# PC 58:6

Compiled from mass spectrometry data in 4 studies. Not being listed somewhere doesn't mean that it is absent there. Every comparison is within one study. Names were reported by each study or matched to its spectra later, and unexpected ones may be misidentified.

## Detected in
brain (Mus musculus)	2 studies
medulla (Mus musculus)	2 studies
midbrain (Mus musculus)	2 studies
pons (Mus musculus)	2 studies
thalamus (Mus musculus)	2 studies
cerebral cortex (Mus musculus)	1 study
cerebellum (Mus musculus)	1 study
hippocampus (Mus musculus)	1 study
hypothalamus (Mus musculus)	1 study
olfactory bulb (Mus musculus)	1 study
basal ganglia (Mus musculus)	1 study

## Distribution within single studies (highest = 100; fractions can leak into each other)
Mus musculus: medulla 100, thalamus 96, pons 94, midbrain 76, down to olfactory bulb 35